## Mus musculus Ripk3 – Receptor-interacting serine/threonine-protein kinase 3 [Q9QZL0]

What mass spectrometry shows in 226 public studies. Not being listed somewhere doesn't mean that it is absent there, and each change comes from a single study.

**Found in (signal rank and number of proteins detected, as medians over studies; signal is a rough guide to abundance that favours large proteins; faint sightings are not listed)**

• mast cells: no. 630 of 6600 (1 study)
• BMA3.1A7 cells: no. 710 of 5500 (1 study)
• MH22a cells: no. 800 of 6300 (1 study)
• γδT17 cells: no. 800 of 6100 (1 study)
• lymph node fibroblastic reticular cells: no. 570 of 2800 (1 study)
• pericytes: no. 780 of 5000 (1 study)
• Th2 cells: no. 1100 of 7200 (2 studies, 800 to 1300)
• blood progenitor cells: no. 1200 of 8300 (1 study)
• colon epithelial cells: no. 1100 of 7300 (2 studies, 780 to 1500)
• J774A.1 cells: no. 1000 of 5900 (1 study)
• cytotoxic T cells: no. 1100 of 6600 (5 studies, 1100 to 1200)
• tenocytes: no. 1100 of 6200 (1 study)
• bone marrow-derived dendritic cells: no. 830 of 3200 (1 study)
• bone marrow inflammatory monocytes: no. 1200 of 6700 (1 study)
• leukemia stem cells: no. 1200 of 6100 (2 studies, 1100 to 1300)
• E0771 cells: no. 1200 of 6000 (1 study)
• lymph node T cells: no. 1300 of 7000 (1 study)
• spinal cord macrophages: no. 1500 of 8400 (1 study)
• bone marrow-derived macrophages: no. 1300 of 6200 (7 studies, 910 to 2300)
• liver sinusoidal endothelial cells: no. 1400 of 6500 (1 study)
• blood basophils: no. 1100 of 3700 (1 study)
• bone marrow monocytes: no. 1200 of 4100 (1 study)
• splenic red pulp macrophages: no. 1500 of 6400 (1 study)
• skin fibroblasts: no. 1400 of 5400 (1 study)
• MEF cells: no. 1300 of 5100 (1 study)
• AML cells: no. 1400 of 5600 (1 study)
• Hoxb8-FL cells: no. 990 of 2600 (1 study)
• hematopoietic progenitor cells: no. 1600 of 6600 (1 study)
• spleen T cells: no. 1200 of 3300 (1 study)
• cecal submucosal edema: no. 920 of 2100 (1 study)
• CD8+ T cells: no. 1600 of 6500 (14 studies, middle half 1600 to 1800)
• intestinal organoids: no. 1400 of 4600 (3 studies, 1200 to 1800)
• thymus: no. 1800 of 7800 (3 studies, 1000 to 2600)
• calvarial osteoblasts: no. 1500 of 4800 (1 study)
• embryonic fibroblasts: no. 1600 of 5700 (20 studies, middle half 1200 to 2600)
• NIH-3T3 cells: no. 1600 of 5800 (4 studies, 1000 to 2100)
• colon (Mus musculus with Citrobacter rodentium): no. 1500 of 4700 (1 study)
• lung tumor-derived cells: no. 990 of 2000 (1 study)
• CD4+ T cells: no. 1900 of 7100 (7 studies, 1200 to 2300)
• ML-1 cells: no. 1900 of 7100 (1 study)
• bone marrow pro/pre-B cells: no. 1500 of 4200 (1 study)
• ileum: no. 1800 of 6100 (1 study)
• RAW264.7 cells (Mus musculus with Streptococcus suis): no. 1300 of 2800 (1 study)
• immortalized bone marrow-derived macrophages: no. 1700 of 5100 (3 studies, 1100 to 4000)
• pancreatic cancer organoids: no. 1700 of 5100 (1 study)
• lineage-negative bone marrow cells: no. 1600 of 4000 (1 study)
• colon: no. 1900 of 5700 (6 studies, 900 to 2800)
• T-cell blasts: no. 1600 of 4100 (1 study)
• RAW264.7 cells: no. 1800 of 5300 (3 studies, 910 to 2000)
• activated B cells: no. 2300 of 7800 (2 studies, 2200 to 2300)
• preCFU-E bone marrow progenitors: no. 1700 of 4400 (1 study)
• TtT/GF cells: no. 1200 of 2000 (1 study)
• preosteoclasts: no. 2000 of 5600 (1 study)
• colon epithelium (Mus musculus with Citrobacter rodentium): no. 2100 of 6300 (1 study)
• Hoxb8 progenitor cells: no. 1800 of 4800 (1 study)
• bone marrow neutrophils: no. 1700 of 4000 (3 studies, 1000 to 1800)
• preMegE bone marrow progenitors: no. 1700 of 4200 (1 study)
• bone marrow: no. 2300 of 7600 (2 studies, 2000 to 2600)
• pulmonary artery smooth muscle cells: no. 1300 of 2200 (1 study)
• small intestine epithelium: no. 1800 of 4200 (2 studies, 1500 to 2000)
• forearm bone: no. 2200 of 6400 (1 study)
• posterior presomitic mesoderm: no. 2400 of 7400 (1 study)
• peritoneal exudate cells: no. 1900 of 4700 (1 study)
• reticulocytes: no. 1400 of 2500 (1 study)
• femur: no. 2200 of 6200 (1 study)
• spleen B cells: no. 2200 of 5900 (2 studies, 1800 to 2500)
• B cells: no. 2300 of 6800 (2 studies, 1900 to 2700)
• intestine: no. 2500 of 7600 (3 studies, 2000 to 3400)
• lung fibroblasts: no. 2400 of 7100 (1 study)
• T cells: no. 2200 of 6100 (3 studies, 1600 to 2600)
• spleen: no. 2500 of 7000 (10 studies, middle half 2000 to 2600)
• fibroblasts: no. 2400 of 6400 (2 studies, 1700 to 3000)
• pelvis: no. 2300 of 6100 (1 study)
• jejunum: no. 2200 of 5400 (3 studies, 1500 to 2400)
• kidney abscess (Mus musculus with Staphylococcus aureus): no. 1400 of 2100 (1 study)
• peritoneal macrophages: no. 2500 of 6800 (1 study)
• natural killer cells: no. 2100 of 4600 (2 studies, 1500 to 2700)
• peritoneal mast cells: no. 2200 of 4700 (1 study)
• Th17 cells: no. 2100 of 4600 (2 studies, 1300 to 3000)
• activated splenocytes: no. 2300 of 5000 (1 study)
• osteoclasts: no. 1900 of 3400 (1 study)
• anterior presomitic mesoderm: no. 2800 of 7500 (1 study)
• intestinal epithelial cells: no. 2800 of 7300 (1 study)
• small intestine: no. 2600 of 6000 (2 studies)
• proximal colon: no. 2600 of 5900 (1 study)
• Hoxb8-derived neutrophils: no. 2100 of 3900 (1 study)
• blood myeloid cells: no. 2700 of 6000 (1 study)
• granulosa cells: no. 2000 of 3200 (1 study)
• naive CD4+ T cells: no. 2100 of 3500 (2 studies, 2000 to 2200)
• activated CD4+ T cells: no. 2400 of 4600 (2 studies, 1800 to 3000)
• distal colon: no. 2800 of 6000 (1 study)
• fetal liver HSPCs: no. 2200 of 3800 (1 study)
• embryo head: no. 3100 of 7400 (1 study)
• lung neutrophils: no. 2300 of 4000 (2 studies)
• marginal zone B cells: no. 2600 of 4900 (1 study)
• splenic marginal zone B cells: no. 2600 of 4900 (1 study)
• BV-2 cells: no. 3200 of 7100 (2 studies, 2900 to 3500)
• induced regulatory T cells: no. 2400 of 3800 (1 study)
• paw skin: no. 3300 of 6900 (2 studies, 2100 to 4600)
• calvaria: no. 2700 of 4600 (1 study)
• spermatogonia: no. 3500 of 7300 (1 study)
• somites: no. 3500 of 7500 (1 study)
• primary myoblasts: no. 2600 of 4100 (1 study)
• Paneth cells: no. 2800 of 4600 (1 study)
• cultured microglia: no. 3500 of 7000 (1 study)
• C2C12 cells: no. 3300 of 6100 (2 studies, 3200 to 3400)
• testis: no. 4200 of 9600 (2 studies, 3700 to 4700)
• embryonic stem cells: no. 3300 of 5700 (7 studies, 2900 to 4700)
• CGR8 cells: no. 3400 of 6000 (1 study)
• Paneth cells (Mus musculus with Salmonella enterica): no. 2900 of 4600 (1 study)
• macrophages: no. 3300 of 5500 (2 studies, 2800 to 3800)
• kidney glomerulus: no. 4200 of 8800 (1 study)
• liver endothelial cells: no. 2900 of 4100 (1 study)
• liver-recruited macrophages: no. 3100 of 4600 (1 study)
• visceral adipose tissue: no. 4200 of 8700 (1 study)
• large intestine: no. 3900 of 7300 (1 study)
• cortical astrocytes: no. 3700 of 6500 (1 study)
• microglia: no. 3800 of 6800 (2 studies, 3600 to 4100)
• immortalized macrophages: no. 3300 of 4900 (1 study)
• gonadal white adipocytes: no. 4100 of 7600 (1 study)
• glomeruli: no. 4600 of 9700 (1 study)
• kidney: no. 4100 of 7500 (2 studies, 2700 to 5500)
• brown adipose tissue: no. 4300 of 7900 (1 study)
• subcutaneous adipose tissue: no. 4700 of 8700 (1 study)
• lung: no. 4300 of 7500 (6 studies, 3400 to 6300)
• IMG microglial cells: no. 4700 of 7700 (2 studies, 4300 to 5000)
• liver: no. 4700 of 7400 (7 studies, 3400 to 7200)

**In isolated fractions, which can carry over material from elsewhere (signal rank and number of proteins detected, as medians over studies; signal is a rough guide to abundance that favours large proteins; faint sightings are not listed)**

• RAW264.7 cells, phagosomes: no. 200 of 2800 (1 study)
• bone marrow-derived dendritic cells, phagosomes: no. 230 of 2300 (1 study)
• bone marrow-derived macrophages, phagosomes: no. 270 of 2100 (1 study)
• bone marrow, cytoplasm: no. 810 of 7300 (1 study)
• primary myoblasts, cytoplasm: no. 780 of 3800 (1 study)
• bone marrow, membranes: no. 1500 of 8500 (1 study)
• T-cell blasts, T-cell immunological synaptosomes: no. 980 of 3300 (1 study)

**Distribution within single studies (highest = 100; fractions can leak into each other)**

• thymus 100, spleen 57
• BV-2 cells 100, cultured microglia 57, microglia 5
• bone marrow 100, spleen 82, small intestine 68, large intestine 43, down to liver 15
• paw skin 100, sciatic nerve 9
• posterior presomitic mesoderm 100, anterior presomitic mesoderm 68, somites 42

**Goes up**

• LPS and IL-4 (24 h) vs naive [CD19+ B cells sorted from lymph nodes of adult C57BL/6 mice]: 1.6-fold (n=3)
• anti-CD40 + IL-4 (40 h) vs naive [B cells purified from lymph nodes of adult C57BL/6 mice]: 1.8-fold (n=3)
• DSS colitis vs untreated [FFPE colon tissue of mice]: 4.1-fold (n=3)
• DSS colitis day 10 vs healthy [decellularized extracellular matrix of colon from mice]: 2.6-fold (n=5)
• epithelial Dhps deletion vs floxed control, both infected with Citrobacter rodentium [isolated colonic epithelial cells of mice]: 3.2-fold (n=3)
• wild-type C. rodentium-attached cells (6 dpi) vs uninfected [EpCAM+ colonic epithelial cells sorted from distal colon of C57BL/6 mice]: 1.8-fold (n=3)
• CRM12 C. rodentium-attached cells (6 dpi) vs uninfected [EpCAM+ colonic epithelial cells sorted from distal colon of C57BL/6 mice]: 1.7-fold (n=3)
• treated vs untreated [distal colon of mice]: 1.7-fold (n=8)
• Hpb infection (day 14) vs naive, in mast cell ST2 cKO mice [duodenum of adult MCPT5Cre x ST2f/f mast cell ST2 conditional knockout mice]: 2.8-fold (n=4)
• Clpp knockout vs control, both with non-targeting siRNA [immortalized mouse embryonic fibroblasts]: 2.8-fold (n=3)
• Clpp knockout plus Lonp1 knockdown vs control [immortalized mouse embryonic fibroblasts]: 3.2-fold (n=3)
• medium from Atg7 knockout adipocytes vs medium from wild type adipocytes, both on high-fat diet [medium conditioned for 24 h by gonadal white adipose tissue adipocytes from high-fat-diet-fed mice]: 1.9-fold (n=4)
• wild-type Citrobacter rodentium infection vs uninfected [intestinal epithelial cells isolated from the colon of mice]: 2.4-fold (n=2)
• liver-specific Uox knockout vs control [kidney of mice with hepatocyte-specific Uox deletion and control mice]: 2.2-fold (n=6)
• CDAHFD vs regular chow [liver of mice]: 2.2-fold (n=6)
• CCl4 vs olive oil control [liver of male C57BL/6 mice]: 1.5-fold (n=3)
• high-fat diet vs normal chow diet [liver of mice]: 1.6-fold (n=8)
• Neisseria OMVs (50 µg/mL, 24 h) vs PBS [mouse macrophages in culture]: 1.6-fold (n=3)
• RNF185 shRNA knockdown vs empty pLKO vector control [mouse prostate cancer MPC3 cells]: quantified only in RNF185 knockdown (n=3)
• treated vs untreated [proximal colon of mice]: 2.1-fold (n=8)
• Ube2h conditional knockout (Vav1-Cre) vs wild type [sorted blood reticulocytes of mice]: 1.4-fold (n=3)
• spared nerve injury vs sham surgery, 14 days after [sciatic nerve of 4-week-old male mice]: 1.8-fold (n=6)
• imiquimod with vehicle gel vs vehicle gel only [back skin of adult mice]: 2-fold (n=6)
• activated (CD11a-positive) vs control (CD11a-negative) CD4+ T cells, in wild-type mice [flow-sorted splenic CD4+ T cells from Plasmodium chabaudi-infected mice at day 6 of infection]: 3.8-fold (n=3)
• activated (CD11a-positive) vs control (CD11a-negative) CD4+ T cells, in P2rx7 knockout mice [flow-sorted splenic CD4+ T cells from Plasmodium chabaudi-infected mice at day 6 of infection]: 4.4-fold (n=3)
• high-fat diet vs control diet [visceral white adipose tissue of adult male C57BL/6 mice]: 3.2-fold (n=6)
• high-fat diet in low responders vs control diet [visceral white adipose tissue of adult male C57BL/6 mice]: 2.4-fold (n=6)

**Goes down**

• CD3/CD28 activation for 24 h vs non-stimulated, empty vector [primary CD4+ T cells from mice transduced with an empty vector]: 1.8-fold (n=4)
• CD3/CD28 activation for 48 h vs non-stimulated, empty vector [primary CD4+ T cells from mice transduced with an empty vector]: 1.6-fold (n=4)
• CpG ODN 1668 vs vehicle control [CD8+ T cells from mouse spleen expanded ex vivo]: 1.7-fold (n=5)
• C. rodentium-attached vs non-attached cells, CRM12 infection at 6 dpi [EpCAM+ colonic epithelial cells sorted from distal colon of C57BL/6 mice]: 1.3-fold (n=3)
• Usp30 knockout vs wild type, IL-2 maintained [in vitro activated cytotoxic T lymphocytes from mouse, maintained in IL-2]: 1.5-fold (n=4)
• Usp30 knockout vs wild type, both restimulated with anti-CD3 for 4.5 h plus cycloheximide [in vitro activated cytotoxic T lymphocytes from mouse, maintained in IL-2]: 1.6-fold (n=4)
• oxaliplatin (50 uM, 48 h) vs vehicle [cultured dorsal root ganglion explants of adult wild-type mice]: quantified only in Vehicle (n=4)
• CYLD-deficient vs wild-type, day 4 of reprogramming [mouse embryonic fibroblasts and early iPSC colonies during reprogramming with Yamanaka factors]: 1.7-fold (n=3)
• 48 h of epiblast-like cell induction vs untreated [mouse embryonic stem cells (E14TG2a) differentiated towards epiblast-like cells]: 3.2-fold (n=4)
• 72 h of epiblast-like cell induction vs untreated [mouse embryonic stem cells (E14TG2a) differentiated towards epiblast-like cells]: 15-fold (n=4)
• epiblast-like stem cells (72 h) vs 2iL ground state [mouse E14Tg2a embryonic stem cells]: quantified only in 2iL ground state (n=3)
• 120 h vs 0 h [mouse embryonic stem cell-derived gastruloids]: quantified only in 0 h (n=3)
• Kdm5b knockout pool vs wild type [immortalized adult-derived mouse microglial (IMG) cells]: 2.3-fold (n=3)
• Kdm5b knockout pool vs wild type, both with 50 mM ethanol for 24 h [immortalized adult-derived mouse microglial (IMG) cells]: 2.2-fold (n=3)
• Kdm5b knockout pool vs wild type, both with LPS for 24 h [immortalized adult-derived mouse microglial (IMG) cells]: 1.6-fold (n=3)
• differentiated enterocyte-like state (Wnt inhibition with IWP-2) vs crypt-like state (Wnt stimulation with CHIR99021) [mini-gut organoids grown from mouse Lgr5+ intestinal stem cells in Matrigel]: 1.8-fold (n=3)
• differentiated (Wnt inhibition, IWP-2) vs crypt-like (Wnt stimulation, CHIR99021) [mini-gut organoids grown in Matrigel from mouse Lgr5+ intestinal stem cells]: 1.8-fold (n=3)
• 4 weeks vs 1 week of age [kidney of C57BL/6J mice]: quantified only in 1 week (n=10)
• NPLC0393 vs no NPLC0393, both with CCl4 [liver of male C57BL/6 mice]: 1.5-fold (n=3)
• cycloheximide vs control [mouse NIH/3T3 fibroblasts]: 1.8-fold (n=4)
• retinoic acid (36 h) vs untreated [in vitro cultured undifferentiated spermatogonia from mouse testis]: 2.1-fold (n=3)
• Stat3 S727 mutant vs wild type [in vitro differentiated Th17 T cells from mouse]: 1.6-fold (n=4)

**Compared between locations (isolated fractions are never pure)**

• pDC vs cDC1 [Mus musculus]: 2.1-fold lower (n=4)
• epithelial cell-enriched fraction vs whole jejunum tissue [Mus musculus]: 1.6-fold higher (n=9)
• TIS vs parental cell lysate [Mus musculus T-cell blasts]: 3.1-fold higher (n=3)
• TIS vs parental cell lysate [Mus musculus T-cell blasts]: 1.9-fold higher (n=3)
• exosomes vs parental cell lysate [Mus musculus T-cell blasts]: 1.9-fold lower (n=3)

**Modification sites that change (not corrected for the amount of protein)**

• T399 phosphorylation (Q9QZL0): 72 h of epiblast-like cell induction vs untreated [mouse embryonic stem cells (E14TG2a) differentiated towards epiblast-like cells]: 4.2-fold lower (n=4)